Lactococcus lactis clpX – ATP-dependent Clp protease ATP-binding subunit ClpX [Q9CGE6]

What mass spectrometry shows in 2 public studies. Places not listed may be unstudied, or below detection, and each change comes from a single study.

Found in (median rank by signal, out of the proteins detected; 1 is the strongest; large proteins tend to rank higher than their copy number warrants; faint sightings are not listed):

cultured cells | no. 57 of 1000 (1 study)
cultured cells | no. 190 of 890 (1 study)

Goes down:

Lactococcus lactis subsp. lactis biovar diacetylactis FM03 cells from lactose-limited chemostats; pH 8 vs pH 6: 1.7x (n=4)